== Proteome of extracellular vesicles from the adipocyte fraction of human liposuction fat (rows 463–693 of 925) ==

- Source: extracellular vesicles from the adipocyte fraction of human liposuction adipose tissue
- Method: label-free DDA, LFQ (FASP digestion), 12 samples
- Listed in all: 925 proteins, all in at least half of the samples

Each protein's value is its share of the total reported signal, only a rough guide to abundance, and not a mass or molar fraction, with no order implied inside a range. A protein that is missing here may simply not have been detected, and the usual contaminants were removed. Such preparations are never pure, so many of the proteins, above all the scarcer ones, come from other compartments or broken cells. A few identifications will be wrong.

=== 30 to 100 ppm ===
Symbol,Accession,Description,Annotated in
ACADVL,P49748,"Very long-chain specific acyl-CoA dehydrogenase, mitochondrial",mitochondrion
ACE,P12821,Angiotensin-converting enzyme,cell membrane and cytoplasm
ACO2,Q99798,"Aconitate hydratase, mitochondrial",mitochondrion
ACSL3,O95573,Fatty acid CoA ligase Acsl3,mitochondrion and peroxisome
ADAM10,O14672,Disintegrin and metalloproteinase domain-containing protein 10,cell membrane and Golgi
ADIPOQ,Q15848,Adiponectin,secreted
ADPGK,Q9BRR6,ADP-dependent glucokinase,secreted
AGPAT3,Q9NRZ7,1-acyl-sn-glycerol-3-phosphate acyltransferase gamma,endoplasmic reticulum and nucleus
AIFM1,O95831,"Apoptosis-inducing factor 1, mitochondrial",mitochondrion and cytoplasm
AIFM2,Q9BRQ8,Ferroptosis suppressor protein 1,lipid droplet and cell membrane
AK2,P54819,"Adenylate kinase 2, mitochondrial",mitochondrion
ALOX5AP,P20292,Arachidonate 5-lipoxygenase-activating protein,nucleus and endoplasmic reticulum
ANTXR2,P58335,Anthrax toxin receptor 2,cell membrane and endoplasmic reticulum
AP2A1,O95782,AP-2 complex subunit alpha-1,cell membrane and membrane
AP2B1,P63010,AP-2 complex subunit beta,cell membrane and membrane
ATP5F1C,P36542,"ATP synthase F(1) complex subunit gamma, mitochondrial",mitochondrion
ATP5MG,O75964,"ATP synthase F(0) complex subunit g, mitochondrial",mitochondrion
ATP9A,O75110,Probable phospholipid-transporting ATPase IIA,early endosome membrane and recycling endosome membrane
B2M,P61769,Beta-2-microglobulin,secreted and cell surface
BCAM,P50895,Basal cell adhesion molecule,cell membrane
BLVRB,P30043,Flavin reductase (NADPH),cytoplasm
BST2,Q10589,Bone marrow stromal antigen 2,Golgi and cell membrane
C3,P01024,Complement C3,secreted and cell surface
C9,P02748,Complement component C9,secreted and target cell membrane
CAPN1,P07384,Calpain-1 catalytic subunit,cytoplasm and cell membrane
CAPZB,P47756,F-actin-capping protein subunit beta,cytoplasm and cytoskeleton
CCDC47,Q96A33,PAT complex subunit CCDC47,endoplasmic reticulum and rough endoplasmic reticulum membrane
CCT3,P49368,T-complex protein 1 subunit gamma,cytoplasm
CD14,P08571,Monocyte differentiation antigen CD14,cell membrane and secreted
CD276,Q5ZPR3,CD276 antigen,membrane
CD46,P15529,Membrane cofactor protein,cytoplasmic vesicle and secretory vesicle
CISD1,Q9NZ45,CDGSH iron-sulfur domain-containing protein 1,mitochondrion
CISD2,Q8N5K1,CDGSH iron-sulfur domain-containing protein 2,endoplasmic reticulum and mitochondrion
CKAP4,Q07065,Cytoskeleton-associated protein 4,endoplasmic reticulum and cell membrane
CLCC1,Q96S66,Chloride channel CLIC-like protein 1,endoplasmic reticulum
CLMP,Q9H6B4,CXADR-like membrane protein,cell junction and tight junction
CNP,P09543,"2',3'-cyclic-nucleotide 3'-phosphodiesterase",membrane and melanosome
COX6C,P09669,Cytochrome c oxidase subunit 6C,mitochondrion
CPNE1,Q99829,Copine-1,nucleus and cytoplasm
CPNE2,Q96FN4,Copine-2,cytoplasm and nucleus
CRYAB,P02511,Alpha-crystallin B chain,cytoplasm and nucleus
CS,O75390,"Citrate synthase, mitochondrial",mitochondrion
CSNK2A2,P19784,Casein kinase II subunit alpha',nucleus and cytoplasm
CSNK2B,P67870,Casein kinase II subunit beta,nucleus
CST3,P01034,Cystatin-C,secreted
CTSG,P08311,Cathepsin G,cell membrane and cytoplasmic granule
CYBA,P13498,Cytochrome b-245 light chain,cell membrane
CYBB,P04839,NADPH oxidase 2,cell membrane
DAG1,Q14118,Dystroglycan 1,secreted and extracellular space
DGAT1,O75907,Diacylglycerol O-acyltransferase 1,endoplasmic reticulum
DPYSL2,Q16555,Dihydropyrimidinase-related protein 2,cytoplasm and cytosol
ECE1,P42892,Endothelin-converting enzyme 1,cell membrane
EFEMP1,Q12805,EGF-containing fibulin-like extracellular matrix protein 1,secreted and extracellular space
EGFL7,Q9UHF1,Epidermal growth factor-like protein 7,secreted and extracellular space
EHD1/EHD3,Q9H4M9,EH domain-containing protein 1,recycling endosome membrane and early endosome membrane
ELMOD2,Q8IZ81,ELMO domain-containing protein 2,
EMC3,Q9P0I2,ER membrane protein complex subunit 3,endoplasmic reticulum
ENPP1,P22413,Ectonucleotide pyrophosphatase/phosphodiesterase family member 1,cell membrane and basolateral cell membrane
ENPP4,Q9Y6X5,Bis(5'-adenosyl)-triphosphatase ENPP4,cell membrane
EPB41L1,Q9H4G0,Band 4.1-like protein 1,cytoplasm and cytoskeleton
EPB41L2,O43491,Band 4.1-like protein 2,cytoplasm and cytoskeleton
ERGIC2,Q96RQ1,Endoplasmic reticulum-Golgi intermediate compartment protein 2,endoplasmic reticulum and Golgi
ERGIC3,Q9Y282,Endoplasmic reticulum-Golgi intermediate compartment protein 3,endoplasmic reticulum and Golgi
ERLIN1,O75477,Erlin-1,endoplasmic reticulum
ERMAP,Q96PL5,Erythroid membrane-associated protein,cell membrane and cytoplasm
ERP29,P30040,Endoplasmic reticulum resident protein 29,endoplasmic reticulum and melanosome
F5,P12259,Coagulation factor V,secreted
FAF2,Q96CS3,FAS-associated factor 2,cytoplasm and lipid droplet
FBLN2,P98095,Fibulin-2,secreted and extracellular space
FCGR2B/FCGR2C,P31994,Low affinity immunoglobulin gamma Fc region receptor II-b,cell membrane
FCGRT,P55899,IgG receptor FcRn large subunit p51,cell membrane and endosome membrane
FUNDC2,Q9BWH2,FUN14 domain-containing protein 2,mitochondrion and nucleus
GDI2,P50395,Rab GDP dissociation inhibitor beta,cytoplasm and membrane
GGCT,O75223,Gamma-glutamylcyclotransferase,
GNS,P15586,N-acetylglucosamine-6-sulfatase,lysosome
GPR107,Q5VW38,Protein GPR107,cell membrane and Golgi
GPR108,Q9NPR9,Protein GPR108,Golgi
GPX3,P22352,Glutathione peroxidase 3,secreted
GSTP1,P09211,Glutathione S-transferase P,cytoplasm and mitochondrion
GYG2,O15488,Glycogenin-2,cytoplasm and nucleus
HAL,P42357,Histidine ammonia-lyase,
HLA-B,P01889,"HLA class I histocompatibility antigen, B alpha chain",cell membrane and endoplasmic reticulum
HLA-DPA1,P20036,"HLA class II histocompatibility antigen, DP alpha 1 chain",cell membrane and endoplasmic reticulum
HPR,P00739,Haptoglobin-related protein,secreted
HSPB1,P04792,Heat shock protein beta-1,cytoplasm and nucleus
HSPD1,P10809,"60 kDa heat shock protein, mitochondrial",mitochondrion
IFITM3/IFITM1/IFITM2,Q01628,Interferon-induced transmembrane protein 3,cell membrane and late endosome membrane
IGKV4-1,P06312,Immunoglobulin kappa variable 4-1,secreted and cell membrane
IGLL5,A0A0B4J231,Immunoglobulin lambda-like polypeptide 5,
IQGAP1,P46940,Ras GTPase-activating-like protein IQGAP1,cell membrane and nucleus
ITGA5,P08648,Integrin alpha-5,cell membrane and cell junction
ITGAM,P11215,Integrin alpha-M,cell membrane and membrane raft
ITIH4,Q14624,Inter-alpha-trypsin inhibitor heavy chain H4,secreted
ITM2B,Q9Y287,Integral membrane protein 2B,Golgi and cell membrane
ITPR2,Q14571,"Inositol 1,4,5-trisphosphate-gated calcium channel ITPR2",endoplasmic reticulum and cytoplasmic vesicle
JAGN1,Q8N5M9,Protein jagunal homolog 1,endoplasmic reticulum
KEL,P23276,Kell blood group glycoprotein,cell membrane
LAMA2,P24043,Laminin subunit alpha-2,secreted and extracellular space
LAMA5,O15230,Laminin subunit alpha-5,secreted and extracellular space
LDAH,Q9H6V9,Lipid droplet-associated hydrolase,lipid droplet and endoplasmic reticulum
LPA,P08519,Apolipoprotein(a),
LPCAT3,Q6P1A2,Lysophospholipid acyltransferase 5,endoplasmic reticulum
LPL,P06858,Lipoprotein lipase,cell membrane and secreted
LRPAP1,P30533,Alpha-2-macroglobulin receptor-associated protein,rough endoplasmic reticulum lumen and endoplasmic reticulum
LY75/CD302,O60449,Lymphocyte antigen 75,membrane
LYZ,P61626,Lysozyme C,secreted
MACROH2A1,O75367,Core histone macro-H2A.1,nucleus and chromosome
MDH1,P40925,"Malate dehydrogenase, cytoplasmic",cytoplasm and cytosol
MGST2,Q99735,Microsomal glutathione S-transferase 2,endoplasmic reticulum and microsome membrane
MOGS,Q13724,Mannosyl-oligosaccharide glucosidase,endoplasmic reticulum
MPO,P05164,Myeloperoxidase,lysosome
MTARC2,Q969Z3,Mitochondrial amidoxime reducing component 2,mitochondrion and peroxisome
MYH14,Q7Z406,Myosin-14,
NCCRP1,Q6ZVX7,F-box only protein 50,cytoplasm
NCSTN,Q92542,Nicastrin,membrane and cytoplasmic vesicle membrane
NDUFA9,Q16795,"NADH dehydrogenase [ubiquinone] 1 alpha subcomplex subunit 9, mitochondrial",mitochondrion
NDUFS1,P28331,"NADH-ubiquinone oxidoreductase 75 kDa subunit, mitochondrial",mitochondrion
NME2/NME2P1/NME1,P22392,Nucleoside diphosphate kinase B,cytoplasm and cell projection
NRAS/HRAS/KRAS,P01111,GTPase NRas,cell membrane and Golgi
NRP1,O14786,Neuropilin-1,secreted and mitochondrion
NUCB2,P80303,Nucleobindin-2,Golgi and membrane
ORMDL3,Q8N138,ORM1-like protein 3,endoplasmic reticulum
PDCD6,O75340,Programmed cell death protein 6,endoplasmic reticulum and cytoplasmic vesicle
PDHX,O00330,"Pyruvate dehydrogenase protein X component, mitochondrial",mitochondrion
PECAM1,P16284,Platelet endothelial cell adhesion molecule,cell membrane and membrane raft
PGD,P52209,"6-phosphogluconate dehydrogenase, decarboxylating",cytoplasm
PGK1,P00558,Phosphoglycerate kinase 1,cytoplasm and cytosol
PI4K2A,Q9BTU6,Phosphatidylinositol 4-kinase type 2-alpha,Golgi and membrane raft
PKP1,Q13835,Plakophilin-1,cell junction and desmosome
PLOD2,O00469,"Procollagen-lysine,2-oxoglutarate 5-dioxygenase 2",rough endoplasmic reticulum membrane
PLSCR4,Q9NRQ2,Phospholipid scramblase 4,cell membrane and nucleus
PPIA,P62937,Peptidyl-prolyl cis-trans isomerase A,cytoplasm and secreted
PRELP,P51888,Prolargin,secreted and extracellular space
PRNP,P04156,Major prion protein,cell membrane and Golgi
PSMA1,P25786,Proteasome subunit alpha type-1,cytoplasm and nucleus
PSMA2,P25787,Proteasome subunit alpha type-2,cytoplasm and nucleus
PSMA3,P25788,Proteasome subunit alpha type-3,cytoplasm and nucleus
PSMA6,P60900,Proteasome subunit alpha type-6,cytoplasm and nucleus
PSMA7,O14818,Proteasome subunit alpha type-7,cytoplasm and nucleus
PSMB1,P20618,Proteasome subunit beta type-1,cytoplasm and nucleus
PSMB2,P49721,Proteasome subunit beta type-2,cytoplasm and nucleus
PSMB3,P49720,Proteasome subunit beta type-3,cytoplasm and nucleus
PSMB4,P28070,Proteasome subunit beta type-4,cytoplasm and nucleus
PTGFRN,Q9P2B2,Prostaglandin F2 receptor negative regulator,endoplasmic reticulum and Golgi
PTGIS,Q16647,Prostacyclin synthase,endoplasmic reticulum
PTPRC,P08575,Receptor-type tyrosine-protein phosphatase C,cell membrane and membrane raft
RAB21,Q9UL25,Ras-related protein Rab-21,endoplasmic reticulum and Golgi
RAB35,Q15286,Ras-related protein Rab-35,cell membrane and membrane
RAB5B,P61020,Ras-related protein Rab-5B,cell membrane and early endosome membrane
RBP4,P02753,Retinol-binding protein 4,secreted
RCN1,Q15293,Reticulocalbin-1,endoplasmic reticulum
RDH11,Q8TC12,Retinol dehydrogenase 11,endoplasmic reticulum
REEP5,Q00765,Receptor expression-enhancing protein 5,endoplasmic reticulum and sarcoplasmic reticulum membrane
REEP6,Q96HR9,Receptor expression-enhancing protein 6,endoplasmic reticulum and cytoplasmic vesicle
RPL10/RPL10L,P27635,Large ribosomal subunit protein uL16,cytoplasm
RPL12,P30050,Large ribosomal subunit protein uL11,cytoplasm
RPL13,P26373,Large ribosomal subunit protein eL13,cytoplasm
RPL13A,P40429,Large ribosomal subunit protein uL13,cytoplasm
RPL14,P50914,Large ribosomal subunit protein eL14,cytoplasm
RPL26/RPL26L1,P61254,Large ribosomal subunit protein uL24,cytoplasm
RPL27A,P46776,Large ribosomal subunit protein uL15,cytoplasm
RPL36,Q9Y3U8,Large ribosomal subunit protein eL36,cytoplasm and cytosol
RPL4,P36578,Large ribosomal subunit protein uL4,cytoplasm
RPL8,P62917,Large ribosomal subunit protein uL2,cytoplasm
RPL9,P32969,Large ribosomal subunit protein uL6,cytoplasm
RPS12,P25398,Small ribosomal subunit protein eS12,cytoplasm and nucleus
RPS14,P62263,Small ribosomal subunit protein uS11,cytoplasm and nucleus
RPS15,P62841,Small ribosomal subunit protein uS19,cytoplasm
RPS15A,P62244,Small ribosomal subunit protein uS8,cytoplasm and nucleus
SAR1A,Q9NR31,Small COPII coat GTPase SAR1A,endoplasmic reticulum and Golgi
SDHA,P31040,"Succinate dehydrogenase [ubiquinone] flavoprotein subunit, mitochondrial",mitochondrion
SEC11A,P67812,Signal peptidase complex catalytic subunit SEC11A,endoplasmic reticulum
SEC22B,O75396,Vesicle-trafficking protein SEC22b,endoplasmic reticulum and Golgi
SEC63,Q9UGP8,Translocation protein SEC63 homolog,endoplasmic reticulum
SEL1L,Q9UBV2,Protein sel-1 homolog 1,endoplasmic reticulum
SELENBP1,Q13228,Methanethiol oxidase,nucleus and cytoplasm
SERINC1,Q9NRX5,Serine incorporator 1,endoplasmic reticulum
SGCB,Q16585,Beta-sarcoglycan,cell membrane and sarcolemma
SGCG,Q13326,Gamma-sarcoglycan,cell membrane and sarcolemma
SLC12A4,Q9UP95,Solute carrier family 12 member 4,cell membrane
SLC14A1,Q13336,Urea transporter 1,cell membrane and basolateral cell membrane
SLC27A1,Q6PCB7,Long-chain fatty acid transport protein 1,cell membrane and endomembrane system
SLC29A1,Q99808,Equilibrative nucleoside transporter 1,basolateral cell membrane and apical cell membrane
SLC38A10,Q9HBR0,Solute carrier family 38 member 10,membrane
SPCS1,Q9Y6A9,Signal peptidase complex subunit 1,endoplasmic reticulum
SPCS3,P61009,Signal peptidase complex subunit 3,endoplasmic reticulum
SRPRB,Q9Y5M8,Signal recognition particle receptor subunit beta,endoplasmic reticulum
SSR1,P43307,Translocon-associated protein subunit alpha,endoplasmic reticulum
ST13/ST13P5/ST13P4,P50502,Hsc70-interacting protein,cytoplasm
STEAP4,Q687X5,Metalloreductase STEAP4,cell membrane and Golgi
STT3B,Q8TCJ2,Dolichyl-diphosphooligosaccharide--protein glycosyltransferase subunit STT3B,endoplasmic reticulum
STX7,O15400,Syntaxin-7,early endosome membrane
STX8,Q9UNK0,Syntaxin-8,membrane
SUOX,P51687,"Sulfite oxidase, mitochondrial",mitochondrion
TINAGL1,Q9GZM7,Tubulointerstitial nephritis antigen-like,secreted
TKT,P29401,Transketolase,
TLR3,O15455,Toll-like receptor 3,endoplasmic reticulum and endosome membrane
TMBIM1,Q969X1,Protein lifeguard 3,membrane and lysosome
TMEM245,Q9H330,Transmembrane protein 245,membrane
TMEM30A,Q9NV96,Cell cycle control protein 50A,membrane and cell membrane
TMEM33,P57088,Transmembrane protein 33,endoplasmic reticulum and melanosome
TMEM63A,O94886,Mechanosensitive cation channel TMEM63A,lysosome and early endosome membrane
TMX1,Q9H3N1,Thioredoxin-related transmembrane protein 1,endoplasmic reticulum and mitochondrion
TMX2,Q9Y320,Thioredoxin-related transmembrane protein 2,endoplasmic reticulum and mitochondrion
TOR1A,O14656,Torsin-1A,endoplasmic reticulum and nucleus
TPI1,P60174,Triosephosphate isomerase,cytoplasm
TPP1,O14773,Tripeptidyl-peptidase 1,lysosome and melanosome
TUBB4B,P68371,Tubulin beta-4B chain,cytoplasm and cytoskeleton
UQCRQ,O14949,Cytochrome b-c1 complex subunit 8,mitochondrion
VAMP3,Q15836,Vesicle-associated membrane protein 3,early endosome membrane and recycling endosome membrane
VCAN,P13611,Versican core protein,secreted and extracellular space
VCL,P18206,Vinculin,cell membrane and cell junction
VTI1B,Q9UEU0,Vesicle transport through interaction with t-SNAREs homolog 1B,early endosome membrane and late endosome membrane
VWF,P04275,von Willebrand factor,secreted and extracellular space
XRCC5,P13010,X-ray repair cross-complementing protein 5,nucleus and nucleolus
YWHAB,P31946,14-3-3 protein beta/alpha,cytoplasm and melanosome
YWHAG,P61981,14-3-3 protein gamma,cytoplasm and cytosol
YWHAQ,P27348,14-3-3 protein theta,cytoplasm

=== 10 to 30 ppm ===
Symbol,Protein id,Description,Annotated in
ACAT1,P24752,"Acetyl-CoA acetyltransferase, mitochondrial",mitochondrion
ARPC2,O15144,Actin-related protein 2/3 complex subunit 2,cytoplasm and cytoskeleton
CLPTM1,O96005,Putative lipid scramblase CLPTM1,membrane
DCN,P07585,Decorin,secreted and extracellular space
HBG1/HBG2,P69891,Hemoglobin subunit gamma-1,
NDUFS3,O75489,"NADH dehydrogenase [ubiquinone] iron-sulfur protein 3, mitochondrial",mitochondrion
PDCD6IP,Q8WUM4,Programmed cell death 6-interacting protein,cytoplasm and cytosol
PIEZO1,Q92508,Piezo-type mechanosensitive ion channel component 1,endoplasmic reticulum and cell membrane
PRDX3,P30048,"Thioredoxin-dependent peroxide reductase, mitochondrial",mitochondrion and cytoplasm
RAN,P62826,GTP-binding nuclear protein Ran,nucleus and cytoplasm
SLC25A11,Q02978,Mitochondrial 2-oxoglutarate/malate carrier protein,mitochondrion
TMEM165,Q9HC07,Putative divalent cation/proton antiporter TMEM165,Golgi
TOR1AIP2,Q8NFQ8,Torsin-1A-interacting protein 2,endoplasmic reticulum and nucleus